Ghr – Growth hormone receptor in Mus musculus

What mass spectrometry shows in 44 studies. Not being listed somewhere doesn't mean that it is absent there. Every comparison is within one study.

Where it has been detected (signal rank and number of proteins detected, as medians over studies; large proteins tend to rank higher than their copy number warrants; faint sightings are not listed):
  blood plasma [no. 370 of 840 (7 studies, 220 to 540)]
  urine [no. 510 of 1300 (2 studies, 210 to 810)]
  blood serum [no. 520 of 950 (2 studies, 490 to 540)]
  cerebrospinal fluid [no. 1200 of 2200 (3 studies, 820 to 1800)]
  gonadal adipose tissue [no. 3400 of 6400 (1 study)]
  subcutaneous white adipose tissue [no. 3400 of 6100 (3 studies, 3300 to 5400)]
  liver [no. 3800 of 7000 (11 studies, middle half 3200 to 4200)]
  pancreatic islets [no. 4200 of 8400 (3 studies, 3900 to 5900)]
  epididymal white adipose tissue [no. 3700 of 6100 (2 studies, 3300 to 4100)]
  kidney [no. 4500 of 7400 (3 studies, 3800 to 4800)]
  subcutaneous adipose tissue [no. 5300 of 8700 (1 study)]
  visceral adipose tissue [no. 5300 of 8700 (1 study)]
  gonadal white adipocytes [no. 5300 of 7600 (1 study)]
  brain [no. 6300 of 11000 (1 study)]

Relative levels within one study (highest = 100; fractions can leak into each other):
  liver 100, kidney 89, brain 41
  fractions of 4T1 cells: blebbisomes 100, small extracellular vesicles 23

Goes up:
  mouse EPP2 pancreatic cancer cells with doxycycline-induced Cas9 | Elp3 knockout vs control, both with 50 nM rapamycin | quantified only in Elp3 KO rapamycin (n=5)
  inguinal white adipose tissue of adult male C57BL/6J mice | high-fat diet-induced obesity vs chow-fed control | 2.1× (n=5)
  cytoplasmic fraction of livers from 3-month-old C57BL/6 mice | p62 T352A knock-in vs p62 wild type, both with hepatocyte Atg7 knockout | 2.9×
  liver of mice | high-fat diet vs low-fat diet | 1.5× (n=5)
  24 h urine collections from adult LRP2(fl/fl);apoE-Cre mice | proximal tubule megalin deletion vs Cre-negative control, before cardiac arrest and CPR | 12× (n=2)

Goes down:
  blood plasma of haptoglobin-knockout mice | 5 days after Trypanosoma brucei brucei infection vs before infection, in haptoglobin-knockout mice | 6.1× (n=4)
  blood plasma of haptoglobin-knockout mice | 12 days after Trypanosoma brucei brucei infection vs before infection, in haptoglobin-knockout mice | 2.2× (n=3)
  blood serum of adult male C57BL/6JCrl mice | adenine-induced chronic kidney disease vs control diet, both vehicle-treated | 1.5× (n=5)
  C2C12 mouse myotubes | T-cadherin siRNA vs control siRNA | 1.6× (n=4)
  cerebrospinal fluid of 3-month-old C57BL/6J mice | pexidartinib (PLX3397) microglia depletion vs untreated control | 1.6× (n=9)
  medium conditioned for 24 h by gonadal white adipose tissue adipocytes from high-fat-diet-fed mice | medium from Atg7 knockout adipocytes vs medium from wild type adipocytes, both on high-fat diet | 2.2× (n=4)
  liver of mice fed a choline-deficient, L-amino acid-defined, high-fat diet | CGI-58 ASO vs control ASO, both on CDAHFD | 1.6× (n=6)
  cytoplasmic fraction of livers from 3-month-old C57BL/6 mice | hepatocyte-specific Atg7 knockout vs control | 3.2×
  cytoplasmic fraction of livers from 3-month-old C57BL/6 mice | hepatocyte Atg7 knockout with p62 S351A vs control | 2.2×
  conditioned medium of cultured pancreatic cancer cells derived from KPCP mouse tumors | BB94 vs DMSO | 2.5× (n=3)
  primary hepatocytes isolated from liver of adult male C57BL/6NTac mice and 2D-cultured vs liver of adult male C57BL/6NTac mice | 24 h 2D culture of primary hepatocytes vs whole liver | quantified only in Liver (n=8)
  subcutaneous white adipose tissue of male C57BL/6J mice | cold (5 °C) vs thermoneutral (30 °C), 3 weeks | 1.7× (n=5)

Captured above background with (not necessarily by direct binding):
  anti-HA pull-downs from homozygous VPS35 D620N knock-in mouse embryonic fibroblasts | LysoTag lysosome IP vs mock IP | 5× (n=6)

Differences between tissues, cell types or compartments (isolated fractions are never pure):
  Mus musculus | kidney vs brain | 2.1× higher (n=2)
  Mus musculus | liver vs brain | 2.4× higher (n=2)

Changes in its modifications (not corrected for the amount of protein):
  Y545 phosphotyrosine (P16882): mouse NMuMG mammary epithelial cells stably expressing the indicated construct | Fgfr2 lacking exon 18 vs full-length Fgfr2 | 3.7× higher (n=3)
  Y639 phosphotyrosine (P16882): mouse NMuMG mammary epithelial cells stably expressing the indicated construct | Fgfr2 lacking exon 18 vs full-length Fgfr2 | 3.3× higher (n=3)